ISCA2, Iron-sulfur cluster assembly 2 homolog, mitochondrial in Bos taurus

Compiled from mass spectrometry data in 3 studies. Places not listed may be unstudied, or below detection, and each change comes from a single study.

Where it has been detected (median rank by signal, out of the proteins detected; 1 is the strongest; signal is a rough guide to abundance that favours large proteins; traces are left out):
  testis	rank 2300 of 4400 (1 study)
  kidney	rank 3400 of 5200 (1 study)

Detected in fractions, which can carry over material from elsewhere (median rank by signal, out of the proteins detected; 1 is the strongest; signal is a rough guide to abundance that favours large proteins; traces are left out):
  heart, mitochondria	rank 730 of 3500 (1 study)